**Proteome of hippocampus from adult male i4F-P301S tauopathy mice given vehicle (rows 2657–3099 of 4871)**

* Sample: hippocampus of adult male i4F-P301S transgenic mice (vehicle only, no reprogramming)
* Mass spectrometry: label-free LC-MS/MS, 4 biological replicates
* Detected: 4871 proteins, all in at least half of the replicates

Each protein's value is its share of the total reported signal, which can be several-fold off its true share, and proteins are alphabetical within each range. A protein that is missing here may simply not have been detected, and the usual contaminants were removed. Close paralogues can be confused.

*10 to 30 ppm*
* A2m
* Abcg2
* Abl2
* Acad10
* Acot2
* Acsl4
* Ada
* Adcy5
* Adcyap1r1
* Adpgk
* Agpat4
* Ahi1
* Aida
* Aifm3
* Akap9
* Akt1s1
* Amt
* Anapc1
* Ankrd13d
* Apba1
* Apoh
* Arglu1
* Arhgap17
* Arhgap33
* Arl15
* Armcx3
* Arsb
* Asns
* Aspscr1
* Atg2b
* Atg4b
* Atg9a
* Bag4
* Bax
* Bcam
* Bcl2l1
* Birc6
* Bmerb1
* Bmpr2
* Bnip1
* Bri3bp
* Brinp1
* C1qtnf4
* C2cd4c
* Cadps
* Camlg
* Cbarp
* Cbl
* Cd109
* Cd2bp2
* Cd44
* Cdc16
* Cdc42ep1
* Cdh10
* Cdk14
* Cdk18
* Cdkl5
* Cdkn1b
* Cdkn2aip
* Cds2
* Celsr2
* Cetn2
* Cfdp1
* Chd4
* Chm
* Chmp2b
* Chtop
* Cirbp
* Clns1a
* Cltb
* Cmc1
* Cmtm4
* Cmtr1
* Cnpy3
* Cobll1
* Cog7
* Commd5
* Commd6
* Comtd1
* Copg2
* Coq7
* Cox7b
* Cpsf7
* Cpt1a
* Cr1l
* Crip1
* Crk
* Ctnnbl1
* Cul4a
* Cwc15
* Cyb5r1
* Daam1
* Dad1
* Dbn1
* Dcun1d1
* Dhrs7b
* Dhx30
* Diaph2
* Dkk3
* Dlgap4
* Dmxl1
* Dnajc10
* Dock10
* Dock7
* Dock9
* Dr1
* Dync1i1
* Ecsit
* Edf1
* Edil3
* Egfr
* Ehd2
* Eif1ax
* Eif2b4
* Elmod1
* Emc7
* Eml4
* Endog
* Ephb2
* Eps15
* Eri3
* Ero1a
* Esyt2
* Fam114a2
* Fam210a
* Fam241b
* Fam91a1
* Fbxo21
* Fcer1g
* Fcsk
* Fermt3
* Fhl2
* Fibp
* Fip1l1
* Fn3k
* Fxr2
* Gabra2
* Gale
* Galk2
* Galm
* Gbp3
* Gbp7
* Gc
* Gcat
* Gid8
* Glb1
* Glipr2
* Glyr1
* Gpld1
* Gps1
* Gria4
* Grik2
* Gsdme
* Gtpbp1
* Hars2
* Hcls1
* Hdac2
* Hdgfl2
* Hdhd5
* Hopx
* Hs1bp3
* Hscb
* Hspa13
* Htatsf1
* Htt
* Ifih1
* Igtp
* Iigp1
* Ik
* Ildr2
* Isca1
* Itih5
* Itpk1
* Jchain
* Kcna1
* Kcnd2
* Kctd4
* Klc4
* Kyat1
* Lactb2
* Lama4
* Lamb1
* Lamp1
* Lars2
* Lgals3bp
* Lgi2
* Limd2
* Lims1
* Lman2l
* Loxhd1
* Lpar1
* Lrp1b
* Lrrfip1
* Lrsam1
* Lsm12
* Lsm2
* Manba
* Map2k7
* Map4k3
* Mapk10
* Marchf5
* Mast1
* Mavs
* Mcee
* Mcf2l
* Memo1
* Mfn2
* Mief1
* Mix23
* Mrpl1
* Mrpl18
* Mrpl4
* Mrpl45
* Mrpl9
* Mrps28
* Mrps31
* Mtfp1
* Mtmr7
* Mtrex
* Mvb12b
* Mvk
* Myo1c
* Mzb1
* Naa30
* Naa35
* Naaa
* Nap1l5
* Ncam2
* Ncbp1
* Ncoa1
* Ndel1
* Ndrg2
* Ndufaf7
* Nedd4l
* Nek7
* Nek9
* Nherf2
* Nlrx1
* Nova1
* Npy
* Nqo1
* Nrp2
* Nudt9
* Numb
* Nup35
* Nup54
* Nup62
* Nup88
* Osbp
* Osgep
* Oxsm
* Ig kappa chain V-II region 26-10 (P01631)
* Palm
* Palmd
* Pals1
* Paox
* Papss2
* Pcbp2
* Pde12
* Pdlim1
* Pex14
* Phf24
* Phf5a
* Phkg1
* Phospho1
* Pigs
* Pip4p1
* Pkp2
* Pla2g7
* Plcb1
* Plekhg5
* Plxdc2
* Pmch
* Pnpt1
* Poglut1
* Poldip2
* Polr2e
* Pon2
* Ppp1r12b
* Ppp1r13b
* Pqbp1
* Prdx4
* Prkra
* Prpf4
* Prrc1
* Prrc2b
* Psd2
* Ptcd3
* Ptgr1
* Ptpre
* Uncharacterized protein KIAA0930 homolog (Q3UE31)
* Qrsl1
* Rab24
* Rab30
* Rac3
* Rad23a
* Ralgapb
* Ranbp10
* Rapgefl1
* Rars2
* Rbck1
* Rer1
* Rfk
* Rimoc1
* Ripor1
* Rmdn1
* Rmnd1
* Rnf126
* Rnf213
* RO60
* Rock1
* Rpa1
* Rpap3
* Rpl34
* Rpl37a
* Rps27
* Rwdd1
* Rwdd4
* Sart1
* Sash1
* Scarb2
* Scgn
* Scn1a
* Scn1b
* Scrib
* Scrn2
* Scyl1
* Sdc4
* Sec23b
* Sec61b
* Sec62
* Seh1l
* Sephs1
* Septin10
* Serpinc1
* Sestd1
* Sf3a2
* Sf3b3
* Sf3b6
* Sh3bp1
* Shank3
* Shfl
* Slc12a9
* Slc16a1
* Slc17a6
* Slc1a7
* Slc20a1
* Slc25a13
* Slc25a20
* Slc30a9
* Slc39a10
* Slc7a11
* Slc7a5
* Sltm
* Smad2
* Smarca5
* Smchd1
* Snapin
* Snf8
* Snrnp40
* Snrpc
* Sntb1
* Sntb2
* Snx15
* Snx16
* Snx17
* Snx18
* Sorbs3
* Spast
* Sphk2
* Spock2
* Spryd7
* Srpra
* Stk3
* Stk32c
* Stmn3
* Stom
* Stt3a
* Stt3b
* Stx8
* Sugp2
* Supt16h
* Swap70
* Syap1
* Syt11
* Tanc1
* Taok2
* Tars2
* Tax1bp3
* Tbc1d10a
* Tbc1d5
* Tbk1
* Tcof1
* Thnsl2
* Thyn1
* Tiam1
* Timm22
* Tkfc
* Tm9sf3
* Tmem35a
* Tmem43
* Tmlhe
* Tmod3
* Tmx1
* Tomm20
* Top2b
* Tor1aip1
* Tpbg
* Tpmt
* Trappc11
* Trappc13
* Trappc2
* Trp53i11
* Tsc1
* Tsc22d4
* Ttc38
* Ube2d1
* Ube2h
* Ube2r2
* Ube2v1
* Ube4a
* Ubqln4
* Ubr1
* Ugdh
* Uprt
* Uqcc2
* Usp19
* Vac14
* Vcpip1
* Vps25
* Vps41
* Vtn
* Washc1
* Washc2
* Washc3
* Washc4
* Wbp11
* Wdr11
* Wdr44
* Ybx1
* Znrd2
* Zpr1
* Zzef1